## Toxoplasma gondii TGGT1_235970 putative eukaryotic initiation factor-2 gamma

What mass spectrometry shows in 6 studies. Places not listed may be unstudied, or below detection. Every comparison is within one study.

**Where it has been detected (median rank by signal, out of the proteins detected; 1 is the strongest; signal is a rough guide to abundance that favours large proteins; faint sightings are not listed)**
• tachyzoites; rank 200 of 4400 (3 studies, 180 to 320)
• cultured cells; rank 190 of 2600 (1 study)

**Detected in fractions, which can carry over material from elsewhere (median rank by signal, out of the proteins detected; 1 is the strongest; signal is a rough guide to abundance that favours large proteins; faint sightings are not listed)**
• tachyzoites, cytoskeleton; rank 230 of 980 (1 study)

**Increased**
• Toxoplasma gondii infection vs uninfected — cultured human cells — quantified only in infected (n=6)